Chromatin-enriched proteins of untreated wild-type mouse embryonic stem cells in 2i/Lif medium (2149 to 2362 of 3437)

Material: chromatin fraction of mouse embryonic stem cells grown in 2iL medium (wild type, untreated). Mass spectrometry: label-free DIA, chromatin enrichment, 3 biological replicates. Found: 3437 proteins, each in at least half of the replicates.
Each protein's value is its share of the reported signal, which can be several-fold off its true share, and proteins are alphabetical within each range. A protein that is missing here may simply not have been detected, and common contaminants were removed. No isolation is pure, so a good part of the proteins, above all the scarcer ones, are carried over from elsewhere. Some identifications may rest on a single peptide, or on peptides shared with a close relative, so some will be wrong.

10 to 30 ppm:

| gene | protein | known location |
| --- | --- | --- |
| 2610021A01Rik | RIKEN cDNA 2610021A01 gene |  |
| Aamp | Angio-associated migratory cell protein |  |
| Abcd3 | ATP-binding cassette sub-family D member 3 | peroxisome |
| Abcf3 | ATP-binding cassette sub-family F member 3 |  |
| Acaca | Acetyl-CoA carboxylase 1 | cytoplasm and cytosol |
| Acad9 | Complex I assembly factor ACAD9, mitochondrial | mitochondrion |
| Adar | Double-stranded RNA-specific adenosine deaminase | cytoplasm and nucleus |
| Ahnak | AHNAK nucleoprotein |  |
| Ak1 | Adenylate kinase isoenzyme 1 | cytoplasm |
| Ak4 | Adenylate kinase 4, mitochondrial | mitochondrion |
| Akap11 | A kinase anchor protein 11 |  |
| Amotl1 | Angiomotin-like protein 1 | cell junction and tight junction |
| Anapc2 | Anaphase-promoting complex subunit 2 |  |
| Ankrd11 | Ankyrin repeat domain-containing protein 11 | nucleus |
| Ankrd26 | Ankyrin repeat domain-containing protein 26 | cytoplasm and cytosol |
| Ap1b1 | AP-1 complex subunit beta-1 | cytoplasmic vesicle and clathrin-coated vesicle membrane |
| Ap3b1 | AP-3 complex subunit beta-1 | cytoplasmic vesicle and clathrin-coated vesicle membrane |
| Arhgef2 | Rho guanine nucleotide exchange factor 2 | cytoplasm and cytoskeleton |
| Arpc2 | Actin-related protein 2/3 complex subunit 2 | cytoplasm and cytoskeleton |
| Asph | Aspartyl/asparaginyl beta-hydroxylase | endoplasmic reticulum and sarcoplasmic reticulum membrane |
| Aspscr1 | Tether containing UBX domain for GLUT4 | endomembrane system and endoplasmic reticulum |
| Atic | Bifunctional purine biosynthesis protein ATIC | cytoplasm and cytosol |
| Atp6v1b2 | V-type proton ATPase subunit B, brain isoform | apical cell membrane and melanosome |
| B3galt6 | Beta-1,3-galactosyltransferase 6 | Golgi |
| Bach1 | Transcription regulator protein BACH1 | nucleus |
| Bahd1 | Bromo adjacent homology domain-containing 1 protein | nucleus and chromosome |
| Bbx | HMG box transcription factor BBX | nucleus |
| Cap1 | Adenylyl cyclase-associated protein 1 | cell membrane |
| Ccdc12 | Coiled-coil domain-containing protein 12 |  |
| Ccdc18 | Coiled-coil domain-containing protein 18 | cytoplasm and cytoskeleton |
| Cdyl | Chromodomain Y-like protein | nucleus and chromosome |
| Cep57l1 | Centrosomal protein CEP57L1 | cytoplasm and cytoskeleton |
| Chd1l | Chromodomain-helicase-DNA-binding protein 1-like | nucleus and chromosome |
| Chd8 | Chromodomain-helicase-DNA-binding protein 8 | nucleus |
| Ciao3 | Cytosolic iron-sulfur assembly component 3 |  |
| Cit | Citron Rho-interacting kinase | cytoplasm |
| Clasp1 | CLIP-associating protein 1 | cytoplasm and cytoskeleton |
| Cog4 | Conserved oligomeric Golgi complex subunit 4 | cytoplasm and cytosol |
| Col1a1 | Collagen alpha-1(I) chain | secreted and extracellular space |
| Cpt1a | Carnitine O-palmitoyltransferase 1, liver isoform | mitochondrion |
| Crabp1 | Cellular retinoic acid-binding protein 1 | cytoplasm |
| Crtap | Cartilage-associated protein | secreted and extracellular space |
| Csnk2b | Casein kinase II subunit beta | nucleus |
| Ctbp1 | C-terminal-binding protein 1 | cytoplasm and nucleus |
| Ctnnal1 | Alpha-catulin | cytoplasm and cytoskeleton |
| Cul7 | Cullin-7 | cytoplasm and cytoskeleton |
| Dapk3 | Death-associated protein kinase 3 | nucleus and pml body |
| Derl1 | Derlin-1 | endoplasmic reticulum |
| Dlg1 | Disks large homolog 1 | cell membrane and basolateral cell membrane |
| Dnaaf5 | Dynein axonemal assembly factor 5 | cytoplasm and cytoplasmic granule |
| Dnm2 | Dynamin-2 | cytoplasm and cytoskeleton |
| Dock6 | Dedicator of cytokinesis protein 6 | cytoplasm and perinuclear region |
| Dot1l | Histone-lysine N-methyltransferase, H3 lysine-79 specific |  |
| Dpy30 | Protein dpy-30 homolog | nucleus and Golgi |
| Dsn1 | Kinetochore-associated protein DSN1 homolog | nucleus and chromosome |
| Dst | Dystonin | cytoplasm and cytoskeleton |
| Dut | Deoxyuridine 5'-triphosphate nucleotidohydrolase | nucleus |
| Dynll1/Dynll2 | Dynein light chain 1, cytoplasmic | cytoplasm and cytoskeleton |
| Dyrk1a | Dual specificity tyrosine-phosphorylation-regulated kinase 1A | nucleus |
| E4f1 | Transcription factor E4F1 | nucleus and nucleoplasm |
| Echdc2 | Enoyl-CoA hydratase domain-containing protein 2, mitochondrial | mitochondrion |
| Eif1ad13 | Eukaryotic translation initiation factor 4C |  |
| Eif2b3 | Translation initiation factor eIF2B subunit gamma |  |
| Eif3i | Eukaryotic translation initiation factor 3 subunit I | cytoplasm |
| Enkd1 | Enkurin domain-containing protein 1 | cytoplasm and cytoskeleton |
| Erp29 | Endoplasmic reticulum resident protein 29 | endoplasmic reticulum and melanosome |
| Esrp2 | Epithelial splicing regulatory protein 2 | nucleus |
| Etf1 | Eukaryotic peptide chain release factor subunit 1 | cytoplasm |
| Exosc3 | Exosome complex component RRP40 | cytoplasm and nucleus |
| Fam98b | Protein FAM98B | nucleus and cytoplasm |
| Fanci | Fanconi anemia group I protein homolog | nucleus and cytoplasm |
| Fkbp5 | Peptidyl-prolyl cis-trans isomerase FKBP5 | cytoplasm and nucleus |
| G3bp2 | Ras GTPase-activating protein-binding protein 2 | cytoplasm and stress granule |
| Gatad1 | GATA zinc finger domain-containing protein 1 | nucleus |
| Gmeb2 | Glucocorticoid modulatory element-binding protein 2 | nucleus and cytoplasm |
| Gna13 | Guanine nucleotide-binding protein subunit alpha-13 | membrane and melanosome |
| Gon4l | GON-4-like protein | nucleus |
| Gsto1 | Glutathione S-transferase omega-1 | cytoplasm and cytosol |
| Hars2 | Histidine--tRNA ligase, mitochondrial | mitochondrion |
| Hdac5 | Histone deacetylase 5 | nucleus and cytoplasm |
| Hint1 | Adenosine 5'-monophosphoramidase HINT1 | cytoplasm and nucleus |
| Hk2 | Hexokinase-2 | mitochondrion and cytoplasm |
| Hmbox1 | Homeobox-containing protein 1 | nucleus and cytoplasm |
| Hmg20b | SWI/SNF-related matrix-associated actin-dependent regulator of chromatin subfamily E member 1-related | nucleus and chromosome |
| Hs2st1 | Heparan sulfate 2-O-sulfotransferase 1 | Golgi |
| Hsd17b4 | Peroxisomal multifunctional enzyme type 2 | peroxisome |
| Hyou1 | Hypoxia up-regulated protein 1 | endoplasmic reticulum |
| Ift52 | Intraflagellar transport protein 52 homolog | cell projection and cilium |
| Impact | Protein IMPACT | cytoplasm |
| Ints8 | Integrator complex subunit 8 | nucleus and chromosome |
| Itgb3bp | Centromere protein R | nucleus and chromosome |
| Kat2a | Histone acetyltransferase KAT2A | nucleus and chromosome |
| Kif5b | Kinesin-1 heavy chain | cytoplasm and cytoskeleton |
| Kin | DNA/RNA-binding protein KIN17 | nucleus and cytoplasm |
| Lamp1 | Lysosome-associated membrane glycoprotein 1 | lysosome and endosome membrane |
| Lars1 | Leucine--tRNA ligase, cytoplasmic | cytoplasm |
| Leng1 | Leukocyte receptor cluster member 1 homolog |  |
| Lsm14b | Protein LSM14 homolog B | cytoplasm and cytoplasmic ribonucleoprotein granule |
| Lsm6 | U6 snRNA-associated Sm-like protein LSm6 | cytoplasm and nucleus |
| M1ap | Meiosis 1 arrest protein | cytoplasm |
| Mad2l1bp | MAD2L1-binding protein | nucleus and nucleoplasm |
| Map2k7 | Dual specificity mitogen-activated protein kinase kinase 7 | nucleus and cytoplasm |
| Marchf7 | E3 ubiquitin-protein ligase MARCHF7 | cytoplasm |
| Mau2 | MAU2 chromatid cohesion factor homolog | nucleus and nucleoplasm |
| Mcph1 | Microcephalin | cytoplasm and cytoskeleton |
| Mdm1 | Nuclear protein MDM1 | nucleus and cytoplasm |
| Med1 | Mediator of RNA polymerase II transcription subunit 1 | nucleus |
| Med14 | Mediator of RNA polymerase II transcription subunit 14 | nucleus |
| Med16 | Mediator of RNA polymerase II transcription subunit 16 | nucleus |
| Med17 | Mediator of RNA polymerase II transcription subunit 17 | nucleus |
| Mef2d | Myocyte-specific enhancer factor 2D | nucleus |
| Mettl14 | N(6)-adenosine-methyltransferase non-catalytic subunit METTL14 | nucleus |
| Mideas | Mitotic deacetylase associated SANT domain protein |  |
| Mier2 | Mesoderm induction early response protein 2 | nucleus |
| Mier3 | Mesoderm induction early response protein 3 | nucleus |
| Mis18a | Protein Mis18-alpha | nucleus and chromosome |
| Morc2a | ATPase MORC2A | nucleus and cytoplasm |
| Mrpl21 | Large ribosomal subunit protein bL21m | mitochondrion |
| Mrps28 | Small ribosomal subunit protein bS1m | mitochondrion |
| Mrps5 | Small ribosomal subunit protein uS5m | mitochondrion |
| Msh3 | DNA mismatch repair protein Msh3 |  |
| Naa35 | N-alpha-acetyltransferase 35, NatC auxiliary subunit | cytoplasm |
| Naca | Nascent polypeptide-associated complex subunit alpha, muscle-specific form | cytoplasm and nucleus |
| Ncapg2 | Condensin-2 complex subunit G2 | nucleus |
| Ndc80 | Kinetochore protein NDC80 homolog | nucleus and chromosome |
| Nelfcd | Negative elongation factor D | nucleus |
| Nemf | Ribosome quality control complex subunit NEMF | cytoplasm and cytosol |
| Nme7 | Nucleoside diphosphate kinase homolog 7 | cytoplasm and cytoskeleton |
| Nmnat1 | Nicotinamide/nicotinic acid mononucleotide adenylyltransferase 1 | nucleus and cytoplasm |
| Nsmce1 | Non-structural maintenance of chromosomes element 1 homolog | nucleus and chromosome |
| Nup42 | Nucleoporin NUP42 | nucleus and nuclear pore complex |
| Ooep | Oocyte-expressed protein homolog | cytoplasm and nucleus |
| Otub1 | Ubiquitin thioesterase OTUB1 | cytoplasm |
| Pals2 | Protein PALS2 | membrane |
| Pbk | Lymphokine-activated killer T-cell-originated protein kinase |  |
| Pex5 | Peroxisomal targeting signal 1 receptor | cytoplasm and cytosol |
| Pkp1 | Plakophilin-1 | nucleus and cytoplasm |
| Pla2g4a | Cytosolic phospholipase A2 | cytoplasm and Golgi |
| Plekhg1 | Pleckstrin homology domain containing, family G (with RhoGef domain) member 1 |  |
| Pola1 | DNA polymerase alpha catalytic subunit | nucleus and cytoplasm |
| Polr2i | DNA-directed RNA polymerase II subunit RPB9 | nucleus and nucleolus |
| Polr3g | DNA-directed RNA polymerase III subunit RPC7 | nucleus and cytoplasm |
| Ppfia1 | Ppfia1 protein |  |
| Pphln1-ps1 | Periphilin-1 C-terminal domain-containing protein |  |
| Ppid | Peptidyl-prolyl cis-trans isomerase D | cytoplasm and nucleus |
| Ppih | Peptidyl-prolyl cis-trans isomerase H | nucleus and cytoplasm |
| Ppil3 | Peptidyl-prolyl cis-trans isomerase-like 3 |  |
| Prdx4 | Peroxiredoxin-4 | cytoplasm and endoplasmic reticulum |
| Prim2 | DNA primase large subunit |  |
| Psme4 | Proteasome activator complex subunit 4 | cytoplasm and cytosol |
| Q3TTL0 | Uncharacterized protein C3orf38 homolog |  |
| Rab18 | Ras-related protein Rab-18 | endoplasmic reticulum and Golgi |
| Rab35 | Ras-related protein Rab-35 | cell membrane and membrane |
| Rad17 | Cell cycle checkpoint protein RAD17 | nucleus and chromosome |
| Rai1 | Retinoic acid-induced protein 1 | cytoplasm and nucleus |
| Rap1a/Rap1b | Ras-related protein Rap-1A | cell membrane and cell junction |
| Rbm6 | RNA binding motif protein 6 |  |
| Riok1 | Serine/threonine-protein kinase RIO1 | cytoplasm and cytosol |
| Rnf138 | E3 ubiquitin-protein ligase RNF138 | chromosome |
| Rnf213 | E3 ubiquitin-protein ligase RNF213 | cytoplasm and cytosol |
| Rpl39 | Large ribosomal subunit protein eL39 | cytoplasm |
| Rtel1 | Regulator of telomere elongation helicase 1 | nucleus |
| Rxrb | Retinoic acid receptor RXR-beta | nucleus and cytoplasm |
| Sacm1l | Phosphatidylinositol-3-phosphatase SAC1 | endoplasmic reticulum and Golgi |
| Scai | Protein SCAI | membrane and nucleus |
| Scrib | Protein scribble homolog | cell membrane and cell junction |
| Sgpl1 | Sphingosine-1-phosphate lyase 1 | endoplasmic reticulum |
| Slc27a4 | Long-chain fatty acid transport protein 4 | endoplasmic reticulum |
| Slc2a1 | Solute carrier family 2, facilitated glucose transporter member 1 | cell membrane and photoreceptor inner segment |
| Slc7a5 | Large neutral amino acids transporter small subunit 1 | apical cell membrane and cell membrane |
| Smarcad1 | SWI/SNF-related matrix-associated actin-dependent regulator of chromatin subfamily A containing DEAD/H box 1 | nucleus and chromosome |
| Smarcal1 | SWI/SNF-related matrix-associated actin-dependent regulator of chromatin subfamily A-like protein 1 | nucleus |
| Snap47 | Synaptosomal-associated protein 47 | endomembrane system and cytoplasm |
| Snrnp35 | U11/U12 small nuclear ribonucleoprotein 35 kDa protein | nucleus |
| Snrnp48 | U11/U12 small nuclear ribonucleoprotein 48 kDa protein | nucleus |
| Snx5 | Sorting nexin-5 | endosome and early endosome |
| Spin4 | Spindlin-4 | cytoplasm and nucleus |
| Spindoc | Spindlin interactor and repressor of chromatin-binding protein | nucleus and chromosome |
| Srpk2 | SRSF protein kinase 2 | cytoplasm and nucleus |
| Srsf2 | Serine/arginine-rich splicing factor 2 | nucleus and nucleoplasm |
| Stip1 | Stress-induced-phosphoprotein 1 | cytoplasm and nucleus |
| Sumo2/Sumo3 | Small ubiquitin-related modifier 2 | nucleus and pml body |
| Surf4 | Surfeit locus protein 4 | endoplasmic reticulum and Golgi |
| Tada2a | Transcriptional adapter 2-alpha | nucleus and chromosome |
| Taf1a | TATA box-binding protein-associated factor RNA polymerase I subunit A | nucleus and nucleolus |
| Tbrg4 | FAST kinase domain-containing protein 4 | mitochondrion |
| Tcf7 | Transcription factor 7 | nucleus |
| Thoc7 | THO complex subunit 7 homolog | cytoplasm and nucleus |
| Tigd2 | Tigger transposable element-derived protein 2 | nucleus |
| Timm44 | Mitochondrial import inner membrane translocase subunit TIM44 | mitochondrion |
| Tnpo3 | Transportin-3 | nucleus and cytoplasm |
| Tomm70 | Mitochondrial import receptor subunit TOM70 | mitochondrion |
| Topbp1 | DNA topoisomerase 2-binding protein 1 | nucleus and chromosome |
| Trim2 | Tripartite motif-containing protein 2 | cytoplasm |
| Trim26 | Tripartite motif-containing protein 26 | cytoplasm and nucleus |
| Triobp | TRIO and F-actin-binding protein | nucleus and cytoplasm |
| Trip13 | Pachytene checkpoint protein 2 homolog |  |
| Trmt1l | tRNA (guanine(27)-N(2))-dimethyltransferase | nucleus and nucleolus |
| Ttc22 | Tetratricopeptide repeat protein 22 |  |
| Tubgcp2 | Gamma-tubulin complex component 2 | cytoplasm and cytoskeleton |
| Ubac2 | Ubiquitin-associated domain-containing protein 2 | endoplasmic reticulum |
| Ubl5 | Ubiquitin-like protein 5 | cytoplasm and nucleus |
| Ufl1 | E3 UFM1-protein ligase 1 | endoplasmic reticulum and cytoplasm |
| Uso1 | General vesicular transport factor p115 | cytoplasm and cytosol |
| Usp34 | Ubiquitin carboxyl-terminal hydrolase 34 |  |
| Wwp2 | NEDD4-like E3 ubiquitin-protein ligase WWP2 | nucleus |
| Yme1l1 | ATP-dependent zinc metalloprotease YME1L1 | mitochondrion |
| Zbed6 | Zinc finger BED domain-containing protein 6 | nucleus and nucleolus |
| Zbtb8a | Zinc finger and BTB domain-containing protein 8A | nucleus |
| Zcchc9 | Zinc finger CCHC domain-containing protein 9 | nucleus and nucleolus |
| Zfp217 | Zinc finger protein 217 |  |
| Znhit1 | Zinc finger HIT domain-containing protein 1 | nucleus |
| Zscan25 | Zinc finger and SCAN domain containing 25 |  |
| Zwilch | Protein zwilch homolog | chromosome and centromere |